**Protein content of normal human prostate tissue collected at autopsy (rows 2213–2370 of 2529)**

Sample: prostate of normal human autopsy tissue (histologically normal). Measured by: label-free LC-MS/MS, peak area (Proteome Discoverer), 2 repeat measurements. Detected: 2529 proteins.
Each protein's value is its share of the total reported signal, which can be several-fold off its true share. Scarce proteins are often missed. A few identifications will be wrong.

{"rank": 2213, "gene": "MRI1", "protein id": "Q9BV20", "description": "Methylthioribose-1-phosphate isomerase", "abundance (ppm)": 7.6, "seen in": "2/2"}
{"rank": 2214, "gene": "ARMH3", "protein id": "Q5T2E6", "description": "Armadillo-like helical domain-containing protein 3", "abundance (ppm)": 7.5, "seen in": "1/2"}
{"rank": 2215, "gene": "CDK5RAP3", "protein id": "Q96JB5", "description": "CDK5 regulatory subunit-associated protein 3", "abundance (ppm)": 7.5, "seen in": "2/2"}
{"rank": 2216, "gene": "PIN1", "protein id": "Q13526", "description": "Peptidyl-prolyl cis-trans isomerase NIMA-interacting 1", "abundance (ppm)": 7.4, "seen in": "1/2"}
{"rank": 2217, "gene": "IGLV1-47", "protein id": "P01700", "description": "Immunoglobulin lambda variable 1-47", "abundance (ppm)": 7.4, "seen in": "1/2"}
{"rank": 2218, "gene": "GOLPH3", "protein id": "Q9H4A6", "description": "Golgi phosphoprotein 3", "abundance (ppm)": 7.4, "seen in": "2/2"}
{"rank": 2219, "gene": "PLD3", "protein id": "Q8IV08", "description": "5'-3' exonuclease PLD3", "abundance (ppm)": 7.4, "seen in": "1/2"}
{"rank": 2220, "gene": "DPYD", "protein id": "Q12882", "description": "Dihydropyrimidine dehydrogenase [NADP(+)]", "abundance (ppm)": 7.4, "seen in": "2/2"}
{"rank": 2221, "gene": "C12orf57", "protein id": "Q99622", "description": "Protein C10", "abundance (ppm)": 7.4, "seen in": "1/2"}
{"rank": 2222, "gene": "NUP214", "protein id": "P35658", "description": "Nuclear pore complex protein Nup214", "abundance (ppm)": 7.3, "seen in": "1/2"}
{"rank": 2223, "gene": "LDLR", "protein id": "P01130", "description": "Low-density lipoprotein receptor", "abundance (ppm)": 7.3, "seen in": "1/2"}
{"rank": 2224, "gene": "SELENOF", "protein id": "O60613", "description": "Selenoprotein F", "abundance (ppm)": 7.2, "seen in": "1/2"}
{"rank": 2225, "gene": "NOMO2", "protein id": "Q5JPE7", "description": "BOS complex subunit NOMO2", "abundance (ppm)": 7.2, "seen in": "1/2"}
{"rank": 2226, "gene": "NOMO1", "protein id": "Q15155", "description": "BOS complex subunit NOMO1", "abundance (ppm)": 7.2, "seen in": "1/2"}
{"rank": 2227, "gene": "MANF", "protein id": "P55145", "description": "Mesencephalic astrocyte-derived neurotrophic factor", "abundance (ppm)": 7.2, "seen in": "1/2"}
{"rank": 2228, "gene": "SYT7", "protein id": "O43581", "description": "Synaptotagmin-7", "abundance (ppm)": 7.2, "seen in": "2/2"}
{"rank": 2229, "gene": "CUL2", "protein id": "Q13617", "description": "Cullin-2", "abundance (ppm)": 7.2, "seen in": "2/2"}
{"rank": 2230, "gene": "PI4KA", "protein id": "P42356", "description": "Phosphatidylinositol 4-kinase alpha", "abundance (ppm)": 7.2, "seen in": "2/2"}
{"rank": 2231, "gene": "EIF4G2", "protein id": "P78344", "description": "Eukaryotic translation initiation factor 4 gamma 2", "abundance (ppm)": 7.2, "seen in": "1/2"}
{"rank": 2232, "gene": "RALBP1", "protein id": "Q15311", "description": "RalA-binding protein 1", "abundance (ppm)": 7.2, "seen in": "2/2"}
{"rank": 2233, "gene": "COMMD3", "protein id": "Q9UBI1", "description": "COMM domain-containing protein 3", "abundance (ppm)": 7.2, "seen in": "2/2"}
{"rank": 2234, "gene": "MAST2", "protein id": "Q6P0Q8", "description": "Microtubule-associated serine/threonine-protein kinase 2", "abundance (ppm)": 7.2, "seen in": "1/2"}
{"rank": 2235, "gene": "PON2", "protein id": "Q15165", "description": "Serum paraoxonase/arylesterase 2", "abundance (ppm)": 7.1, "seen in": "1/2"}
{"rank": 2236, "gene": "ENAH", "protein id": "Q8N8S7", "description": "Protein enabled homolog", "abundance (ppm)": 7.1, "seen in": "1/2"}
{"rank": 2237, "gene": "MRGPRF", "protein id": "Q96AM1", "description": "Mas-related G-protein coupled receptor member F", "abundance (ppm)": 7.1, "seen in": "1/2"}
{"rank": 2238, "gene": "FPGT", "protein id": "O14772", "description": "Fucose-1-phosphate guanylyltransferase", "abundance (ppm)": 7.1, "seen in": "2/2"}
{"rank": 2239, "gene": "DARS1", "protein id": "P14868", "description": "Aspartate--tRNA ligase, cytoplasmic", "abundance (ppm)": 7, "seen in": "1/2"}
{"rank": 2240, "gene": "SNRNP200", "protein id": "O75643", "description": "U5 small nuclear ribonucleoprotein 200 kDa helicase", "abundance (ppm)": 7, "seen in": "2/2"}
{"rank": 2241, "gene": "RPS6KA3", "protein id": "P51812", "description": "Ribosomal protein S6 kinase alpha-3", "abundance (ppm)": 7, "seen in": "1/2"}
{"rank": 2242, "gene": "QSOX1", "protein id": "O00391", "description": "Sulfhydryl oxidase 1", "abundance (ppm)": 6.9, "seen in": "1/2"}
{"rank": 2243, "gene": "TAP1", "protein id": "Q03518", "description": "Antigen peptide transporter 1", "abundance (ppm)": 6.8, "seen in": "1/2"}
{"rank": 2244, "gene": "UBE3A", "protein id": "Q05086", "description": "Ubiquitin-protein ligase E3A", "abundance (ppm)": 6.8, "seen in": "2/2"}
{"rank": 2245, "gene": "NUDT4", "protein id": "Q9NZJ9", "description": "Diphosphoinositol polyphosphate phosphohydrolase 2", "abundance (ppm)": 6.8, "seen in": "1/2"}
{"rank": 2246, "gene": "STXBP3", "protein id": "O00186", "description": "Syntaxin-binding protein 3", "abundance (ppm)": 6.8, "seen in": "1/2"}
{"rank": 2247, "gene": "ENTPD5", "protein id": "O75356", "description": "Nucleoside diphosphate phosphatase ENTPD5", "abundance (ppm)": 6.8, "seen in": "1/2"}
{"rank": 2248, "gene": "WDR11", "protein id": "Q9BZH6", "description": "WD repeat-containing protein 11", "abundance (ppm)": 6.8, "seen in": "2/2"}
{"rank": 2249, "gene": "PCYT2", "protein id": "Q99447", "description": "Ethanolamine-phosphate cytidylyltransferase", "abundance (ppm)": 6.8, "seen in": "2/2"}
{"rank": 2250, "gene": "PIK3R1", "protein id": "P27986", "description": "Phosphatidylinositol 3-kinase regulatory subunit alpha", "abundance (ppm)": 6.8, "seen in": "1/2"}
{"rank": 2251, "gene": "SFRP1", "protein id": "Q8N474", "description": "Secreted frizzled-related protein 1", "abundance (ppm)": 6.8, "seen in": "1/2"}
{"rank": 2252, "gene": "DYSF", "protein id": "O75923", "description": "Dysferlin", "abundance (ppm)": 6.8, "seen in": "1/2"}
{"rank": 2253, "gene": "ARL2", "protein id": "P36404", "description": "ADP-ribosylation factor-like protein 2", "abundance (ppm)": 6.8, "seen in": "1/2"}
{"rank": 2254, "gene": "CETN2", "protein id": "P41208", "description": "Centrin-2", "abundance (ppm)": 6.7, "seen in": "1/2"}
{"rank": 2255, "gene": "EXOC6", "protein id": "Q8TAG9", "description": "Exocyst complex component 6", "abundance (ppm)": 6.7, "seen in": "2/2"}
{"rank": 2256, "gene": "CC2D1A", "protein id": "Q6P1N0", "description": "Coiled-coil and C2 domain-containing protein 1A", "abundance (ppm)": 6.7, "seen in": "1/2"}
{"rank": 2257, "gene": "TES", "protein id": "Q9UGI8", "description": "Testin", "abundance (ppm)": 6.7, "seen in": "1/2"}
{"rank": 2258, "gene": "COPS7B", "protein id": "Q9H9Q2", "description": "COP9 signalosome complex subunit 7b", "abundance (ppm)": 6.6, "seen in": "1/2"}
{"rank": 2259, "gene": "NUP54", "protein id": "Q7Z3B4", "description": "Nucleoporin p54", "abundance (ppm)": 6.6, "seen in": "1/2"}
{"rank": 2260, "gene": "RMDN3", "protein id": "Q96TC7", "description": "Regulator of microtubule dynamics protein 3", "abundance (ppm)": 6.6, "seen in": "1/2"}
{"rank": 2261, "gene": "KLC1", "protein id": "Q07866", "description": "Kinesin light chain 1", "abundance (ppm)": 6.5, "seen in": "1/2"}
{"rank": 2262, "gene": "PTBP2", "protein id": "Q9UKA9", "description": "Polypyrimidine tract-binding protein 2", "abundance (ppm)": 6.5, "seen in": "1/2"}
{"rank": 2263, "gene": "TRIM28", "protein id": "Q13263", "description": "Transcription intermediary factor 1-beta", "abundance (ppm)": 6.5, "seen in": "1/2"}
{"rank": 2264, "gene": "KDSR", "protein id": "Q06136", "description": "3-ketodihydrosphingosine reductase", "abundance (ppm)": 6.5, "seen in": "1/2"}
{"rank": 2265, "gene": "ECM1", "protein id": "Q16610", "description": "Extracellular matrix protein 1", "abundance (ppm)": 6.4, "seen in": "1/2"}
{"rank": 2266, "gene": "MMP9", "protein id": "P14780", "description": "Matrix metalloproteinase-9", "abundance (ppm)": 6.4, "seen in": "1/2"}
{"rank": 2267, "gene": "FCSK", "protein id": "Q8N0W3", "description": "L-fucose kinase", "abundance (ppm)": 6.4, "seen in": "1/2"}
{"rank": 2268, "gene": "TMED4", "protein id": "Q7Z7H5", "description": "Transmembrane emp24 domain-containing protein 4", "abundance (ppm)": 6.3, "seen in": "1/2"}
{"rank": 2269, "gene": "ME3", "protein id": "Q16798", "description": "NADP-dependent malic enzyme, mitochondrial", "abundance (ppm)": 6.3, "seen in": "2/2"}
{"rank": 2270, "gene": "PPP1R21", "protein id": "Q6ZMI0", "description": "Protein phosphatase 1 regulatory subunit 21", "abundance (ppm)": 6.3, "seen in": "2/2"}
{"rank": 2271, "gene": "RTCA", "protein id": "O00442", "description": "RNA 3'-terminal phosphate cyclase", "abundance (ppm)": 6.3, "seen in": "1/2"}
{"rank": 2272, "gene": "CNOT1", "protein id": "A5YKK6", "description": "CCR4-NOT transcription complex subunit 1", "abundance (ppm)": 6.2, "seen in": "1/2"}
{"rank": 2273, "gene": "SMC1A", "protein id": "Q14683", "description": "Structural maintenance of chromosomes protein 1A", "abundance (ppm)": 6.2, "seen in": "1/2"}
{"rank": 2274, "gene": "KLKB1", "protein id": "P03952", "description": "Plasma kallikrein", "abundance (ppm)": 6.2, "seen in": "1/2"}
{"rank": 2275, "gene": "PLEKHA2", "protein id": "Q9HB19", "description": "Pleckstrin homology domain-containing family A member 2", "abundance (ppm)": 6.2, "seen in": "1/2"}
{"rank": 2276, "gene": "AAK1", "protein id": "Q2M2I8", "description": "AP2-associated protein kinase 1", "abundance (ppm)": 6.1, "seen in": "1/2"}
{"rank": 2277, "gene": "DCTN4", "protein id": "Q9UJW0", "description": "Dynactin subunit 4", "abundance (ppm)": 6.1, "seen in": "1/2"}
{"rank": 2278, "gene": "PDE6D", "protein id": "O43924", "description": "Retinal rod rhodopsin-sensitive cGMP 3',5'-cyclic phosphodiesterase subunit delta", "abundance (ppm)": 6.1, "seen in": "1/2"}
{"rank": 2279, "gene": "CLN5", "protein id": "O75503", "description": "Bis(monoacylglycero)phosphate synthase CLN5", "abundance (ppm)": 6.1, "seen in": "1/2"}
{"rank": 2280, "gene": "COL24A1", "protein id": "Q17RW2", "description": "Collagen alpha-1(XXIV) chain", "abundance (ppm)": 6, "seen in": "1/2"}
{"rank": 2281, "gene": "SDR39U1", "protein id": "Q9NRG7", "description": "Epimerase family protein SDR39U1", "abundance (ppm)": 6, "seen in": "2/2"}
{"rank": 2282, "gene": "ACBD3", "protein id": "Q9H3P7", "description": "Golgi resident protein GCP60", "abundance (ppm)": 6, "seen in": "1/2"}
{"rank": 2283, "gene": "PPP2R5D", "protein id": "Q14738", "description": "Serine/threonine-protein phosphatase 2A 56 kDa regulatory subunit delta isoform", "abundance (ppm)": 6, "seen in": "1/2"}
{"rank": 2284, "gene": "PDCD10", "protein id": "Q9BUL8", "description": "Programmed cell death protein 10", "abundance (ppm)": 6, "seen in": "1/2"}
{"rank": 2285, "gene": "VPS4A", "protein id": "Q9UN37", "description": "Vacuolar protein sorting-associated protein 4A", "abundance (ppm)": 5.9, "seen in": "1/2"}
{"rank": 2286, "gene": "MON2", "protein id": "Q7Z3U7", "description": "Protein MON2 homolog", "abundance (ppm)": 5.9, "seen in": "2/2"}
{"rank": 2287, "gene": "ELOB", "protein id": "Q15370", "description": "Elongin-B", "abundance (ppm)": 5.9, "seen in": "1/2"}
{"rank": 2288, "gene": "DYNLT3", "protein id": "P51808", "description": "Dynein light chain Tctex-type 3", "abundance (ppm)": 5.9, "seen in": "1/2"}
{"rank": 2289, "gene": "FKBP11", "protein id": "Q9NYL4", "description": "Peptidyl-prolyl cis-trans isomerase FKBP11", "abundance (ppm)": 5.9, "seen in": "1/2"}
{"rank": 2290, "gene": "BORCS5", "protein id": "Q969J3", "description": "BLOC-1-related complex subunit 5", "abundance (ppm)": 5.9, "seen in": "1/2"}
{"rank": 2291, "gene": "TP53RK", "protein id": "Q96S44", "description": "EKC/KEOPS complex subunit TP53RK", "abundance (ppm)": 5.9, "seen in": "1/2"}
{"rank": 2292, "gene": "GPC1", "protein id": "P35052", "description": "Glypican-1", "abundance (ppm)": 5.8, "seen in": "1/2"}
{"rank": 2293, "gene": "KCTD16", "protein id": "Q68DU8", "description": "BTB/POZ domain-containing protein KCTD16", "abundance (ppm)": 5.8, "seen in": "1/2"}
{"rank": 2294, "gene": "EML3", "protein id": "Q32P44", "description": "Echinoderm microtubule-associated protein-like 3", "abundance (ppm)": 5.8, "seen in": "1/2"}
{"rank": 2295, "gene": "SP100", "protein id": "P23497", "description": "Nuclear autoantigen Sp-100", "abundance (ppm)": 5.8, "seen in": "1/2"}
{"rank": 2296, "gene": "CNPY4", "protein id": "Q8N129", "description": "Protein canopy homolog 4", "abundance (ppm)": 5.8, "seen in": "1/2"}
{"rank": 2297, "gene": "PMPCB", "protein id": "O75439", "description": "Mitochondrial-processing peptidase subunit beta", "abundance (ppm)": 5.7, "seen in": "1/2"}
{"rank": 2298, "gene": "METAP2", "protein id": "P50579", "description": "Methionine aminopeptidase 2", "abundance (ppm)": 5.7, "seen in": "1/2"}
{"rank": 2299, "gene": "CCDC12", "protein id": "Q8WUD4", "description": "Coiled-coil domain-containing protein 12", "abundance (ppm)": 5.7, "seen in": "1/2"}
{"rank": 2300, "gene": "SCYL2", "protein id": "Q6P3W7", "description": "SCY1-like protein 2", "abundance (ppm)": 5.7, "seen in": "1/2"}
{"rank": 2301, "gene": "RNASE1", "protein id": "P07998", "description": "Ribonuclease pancreatic", "abundance (ppm)": 5.7, "seen in": "1/2"}
{"rank": 2302, "gene": "SEC16A", "protein id": "O15027", "description": "Protein transport protein Sec16A", "abundance (ppm)": 5.7, "seen in": "1/2"}
{"rank": 2303, "gene": "IRF2BPL", "protein id": "Q9H1B7", "description": "Probable E3 ubiquitin-protein ligase IRF2BPL", "abundance (ppm)": 5.7, "seen in": "2/2"}
{"rank": 2304, "gene": "SPARC", "protein id": "P09486", "description": "SPARC", "abundance (ppm)": 5.6, "seen in": "1/2"}
{"rank": 2305, "gene": "PEF1", "protein id": "Q9UBV8", "description": "Peflin", "abundance (ppm)": 5.6, "seen in": "1/2"}
{"rank": 2306, "gene": "CLASP2", "protein id": "O75122", "description": "CLIP-associating protein 2", "abundance (ppm)": 5.6, "seen in": "2/2"}
{"rank": 2307, "gene": "TSNAX", "protein id": "Q99598", "description": "Translin-associated protein X", "abundance (ppm)": 5.6, "seen in": "1/2"}
{"rank": 2308, "gene": "ZMYM4", "protein id": "Q5VZL5", "description": "Zinc finger MYM-type protein 4", "abundance (ppm)": 5.6, "seen in": "1/2"}
{"rank": 2309, "gene": "HDGFL3", "protein id": "Q9Y3E1", "description": "Hepatoma-derived growth factor-related protein 3", "abundance (ppm)": 5.6, "seen in": "1/2"}
{"rank": 2310, "gene": "SNX9", "protein id": "Q9Y5X1", "description": "Sorting nexin-9", "abundance (ppm)": 5.6, "seen in": "1/2"}
{"rank": 2311, "gene": "VKORC1L1", "protein id": "Q8N0U8", "description": "Vitamin K epoxide reductase complex subunit 1-like protein 1", "abundance (ppm)": 5.6, "seen in": "1/2"}
{"rank": 2312, "gene": "LIFR", "protein id": "P42702", "description": "Leukemia inhibitory factor receptor", "abundance (ppm)": 5.6, "seen in": "1/2"}
{"rank": 2313, "gene": "SEC23A", "protein id": "Q15436", "description": "Protein transport protein Sec23A", "abundance (ppm)": 5.5, "seen in": "1/2"}
{"rank": 2314, "gene": "THADA", "protein id": "Q6YHU6", "description": "tRNA (32-2'-O)-methyltransferase regulator THADA", "abundance (ppm)": 5.4, "seen in": "1/2"}
{"rank": 2315, "gene": "IGKV4-1", "protein id": "P06312", "description": "Immunoglobulin kappa variable 4-1", "abundance (ppm)": 5.4, "seen in": "1/2"}
{"rank": 2316, "gene": "VAC14", "protein id": "Q08AM6", "description": "Protein VAC14 homolog", "abundance (ppm)": 5.3, "seen in": "1/2"}
{"rank": 2317, "gene": "SLC30A7", "protein id": "Q8NEW0", "description": "Zinc transporter 7", "abundance (ppm)": 5.3, "seen in": "1/2"}
{"rank": 2318, "gene": "LTBP1", "protein id": "Q14766", "description": "Latent-transforming growth factor beta-binding protein 1", "abundance (ppm)": 5.3, "seen in": "1/2"}
{"rank": 2319, "gene": "RRAS2", "protein id": "P62070", "description": "Ras-related protein R-Ras2", "abundance (ppm)": 5.3, "seen in": "1/2"}
{"rank": 2320, "gene": "ATG7", "protein id": "O95352", "description": "Ubiquitin-like modifier-activating enzyme ATG7", "abundance (ppm)": 5.3, "seen in": "1/2"}
{"rank": 2321, "gene": "TOR1AIP1", "protein id": "Q5JTV8", "description": "Torsin-1A-interacting protein 1", "abundance (ppm)": 5.2, "seen in": "1/2"}
{"rank": 2322, "gene": "BAG6", "protein id": "P46379", "description": "Large proline-rich protein BAG6", "abundance (ppm)": 5.2, "seen in": "1/2"}
{"rank": 2323, "gene": "FAM98A", "protein id": "Q8NCA5", "description": "Protein FAM98A", "abundance (ppm)": 5.2, "seen in": "1/2"}
{"rank": 2324, "gene": "OSBPL1A", "protein id": "Q9BXW6", "description": "Oxysterol-binding protein-related protein 1", "abundance (ppm)": 5.1, "seen in": "1/2"}
{"rank": 2325, "gene": "EIF3H", "protein id": "O15372", "description": "Eukaryotic translation initiation factor 3 subunit H", "abundance (ppm)": 5.1, "seen in": "1/2"}
{"rank": 2326, "gene": "NUDT3", "protein id": "O95989", "description": "Diphosphoinositol polyphosphate phosphohydrolase 1", "abundance (ppm)": 5.1, "seen in": "1/2"}
{"rank": 2327, "gene": "RRAGA", "protein id": "Q7L523", "description": "Ras-related GTP-binding protein A", "abundance (ppm)": 5.1, "seen in": "1/2"}
{"rank": 2328, "gene": "LSP1", "protein id": "P33241", "description": "Lymphocyte-specific protein 1", "abundance (ppm)": 5.1, "seen in": "1/2"}
{"rank": 2329, "gene": "CCDC168", "protein id": "Q8NDH2", "description": "Leucine-rich repeat transmembrane protein CCDC168", "abundance (ppm)": 5.1, "seen in": "1/2"}
{"rank": 2330, "gene": "PTK2", "protein id": "Q05397", "description": "Focal adhesion kinase 1", "abundance (ppm)": 5.1, "seen in": "1/2"}
{"rank": 2331, "gene": "IL18", "protein id": "Q14116", "description": "Interleukin-18", "abundance (ppm)": 5, "seen in": "1/2"}
{"rank": 2332, "gene": "MYG1", "protein id": "Q9HB07", "description": "MYG1 exonuclease", "abundance (ppm)": 5, "seen in": "1/2"}
{"rank": 2333, "gene": "GRK2", "protein id": "P25098", "description": "Beta-adrenergic receptor kinase 1", "abundance (ppm)": 5, "seen in": "1/2"}
{"rank": 2334, "gene": "GRK3", "protein id": "P35626", "description": "G protein-coupled receptor kinase 3", "abundance (ppm)": 5, "seen in": "1/2"}
{"rank": 2335, "gene": "PRKAA2", "protein id": "P54646", "description": "5'-AMP-activated protein kinase catalytic subunit alpha-2", "abundance (ppm)": 5, "seen in": "1/2"}
{"rank": 2336, "gene": "ATG3", "protein id": "Q9NT62", "description": "Ubiquitin-like-conjugating enzyme ATG3", "abundance (ppm)": 5, "seen in": "1/2"}
{"rank": 2337, "gene": "RBM12", "protein id": "Q9NTZ6", "description": "RNA-binding protein 12", "abundance (ppm)": 5, "seen in": "2/2"}
{"rank": 2338, "gene": "PUF60", "protein id": "Q9UHX1", "description": "Poly(U)-binding-splicing factor PUF60", "abundance (ppm)": 5, "seen in": "1/2"}
{"rank": 2339, "gene": "ITGAM", "protein id": "P11215", "description": "Integrin alpha-M", "abundance (ppm)": 5, "seen in": "1/2"}
{"rank": 2340, "gene": "ENPP4", "protein id": "Q9Y6X5", "description": "Bis(5'-adenosyl)-triphosphatase ENPP4", "abundance (ppm)": 4.9, "seen in": "1/2"}
{"rank": 2341, "gene": "ACOX1", "protein id": "Q15067", "description": "Peroxisomal acyl-coenzyme A oxidase 1", "abundance (ppm)": 4.9, "seen in": "1/2"}
{"rank": 2342, "gene": "NEDD4L", "protein id": "Q96PU5", "description": "E3 ubiquitin-protein ligase NEDD4-like", "abundance (ppm)": 4.9, "seen in": "1/2"}
{"rank": 2343, "gene": "RABGAP1", "protein id": "Q9Y3P9", "description": "Rab GTPase-activating protein 1", "abundance (ppm)": 4.9, "seen in": "1/2"}
{"rank": 2344, "gene": "ITGA6", "protein id": "P23229", "description": "Integrin alpha-6", "abundance (ppm)": 4.8, "seen in": "1/2"}
{"rank": 2345, "gene": "STX3", "protein id": "Q13277", "description": "Syntaxin-3", "abundance (ppm)": 4.8, "seen in": "1/2"}
{"rank": 2346, "gene": "WASHC5", "protein id": "Q12768", "description": "WASH complex subunit 5", "abundance (ppm)": 4.8, "seen in": "1/2"}
{"rank": 2347, "gene": "OAS2", "protein id": "P29728", "description": "2'-5'-oligoadenylate synthase 2", "abundance (ppm)": 4.7, "seen in": "1/2"}
{"rank": 2348, "gene": "MAN2C1", "protein id": "Q9NTJ4", "description": "Alpha-mannosidase 2C1", "abundance (ppm)": 4.7, "seen in": "2/2"}
{"rank": 2349, "gene": "LRRFIP2", "protein id": "Q9Y608", "description": "Leucine-rich repeat flightless-interacting protein 2", "abundance (ppm)": 4.7, "seen in": "1/2"}
{"rank": 2350, "gene": "RNMT", "protein id": "O43148", "description": "mRNA cap guanine-N(7) methyltransferase", "abundance (ppm)": 4.7, "seen in": "1/2"}
{"rank": 2351, "gene": "NME3", "protein id": "Q13232", "description": "Nucleoside diphosphate kinase 3", "abundance (ppm)": 4.7, "seen in": "1/2"}
{"rank": 2352, "gene": "GALC", "protein id": "P54803", "description": "Galactocerebrosidase", "abundance (ppm)": 4.7, "seen in": "1/2"}
{"rank": 2353, "gene": "PABPN1", "protein id": "Q86U42", "description": "Polyadenylate-binding protein 2", "abundance (ppm)": 4.7, "seen in": "1/2"}
{"rank": 2354, "gene": "ATXN10", "protein id": "Q9UBB4", "description": "Ataxin-10", "abundance (ppm)": 4.6, "seen in": "1/2"}
{"rank": 2355, "gene": "SEC23IP", "protein id": "Q9Y6Y8", "description": "SEC23-interacting protein", "abundance (ppm)": 4.6, "seen in": "1/2"}
{"rank": 2356, "gene": "PMPCA", "protein id": "Q10713", "description": "Mitochondrial-processing peptidase subunit alpha", "abundance (ppm)": 4.6, "seen in": "1/2"}
{"rank": 2357, "gene": "CFAP20", "protein id": "Q9Y6A4", "description": "Cilia- and flagella-associated protein 20", "abundance (ppm)": 4.6, "seen in": "1/2"}
{"rank": 2358, "gene": "CCNY", "protein id": "Q8ND76", "description": "Cyclin-Y", "abundance (ppm)": 4.5, "seen in": "1/2"}
{"rank": 2359, "gene": "RASA1", "protein id": "P20936", "description": "Ras GTPase-activating protein 1", "abundance (ppm)": 4.5, "seen in": "1/2"}
{"rank": 2360, "gene": "TMEM63A", "protein id": "O94886", "description": "Mechanosensitive cation channel TMEM63A", "abundance (ppm)": 4.5, "seen in": "1/2"}
{"rank": 2361, "gene": "TMX2", "protein id": "Q9Y320", "description": "Thioredoxin-related transmembrane protein 2", "abundance (ppm)": 4.4, "seen in": "1/2"}
{"rank": 2362, "gene": "GXYLT1", "protein id": "Q4G148", "description": "Glucoside xylosyltransferase 1", "abundance (ppm)": 4.4, "seen in": "2/2"}
{"rank": 2363, "gene": "PIP4K2B", "protein id": "P78356", "description": "Phosphatidylinositol 5-phosphate 4-kinase type-2 beta", "abundance (ppm)": 4.4, "seen in": "1/2"}
{"rank": 2364, "gene": "TIMP2", "protein id": "P16035", "description": "Metalloproteinase inhibitor 2", "abundance (ppm)": 4.4, "seen in": "1/2"}
{"rank": 2365, "gene": "AKT3", "protein id": "Q9Y243", "description": "RAC-gamma serine/threonine-protein kinase", "abundance (ppm)": 4.4, "seen in": "1/2"}
{"rank": 2366, "gene": "GPR108", "protein id": "Q9NPR9", "description": "Protein GPR108", "abundance (ppm)": 4.4, "seen in": "1/2"}
{"rank": 2367, "gene": "MRRF", "protein id": "Q96E11", "description": "Ribosome-recycling factor, mitochondrial", "abundance (ppm)": 4.3, "seen in": "1/2"}
{"rank": 2368, "gene": "DCTN3", "protein id": "O75935", "description": "Dynactin subunit 3", "abundance (ppm)": 4.3, "seen in": "1/2"}
{"rank": 2369, "gene": "MASP1", "protein id": "P48740", "description": "Mannan-binding lectin serine protease 1", "abundance (ppm)": 4.3, "seen in": "1/2"}
{"rank": 2370, "gene": "STAM", "protein id": "Q92783", "description": "Signal transducing adapter molecule 1", "abundance (ppm)": 4.3, "seen in": "1/2"}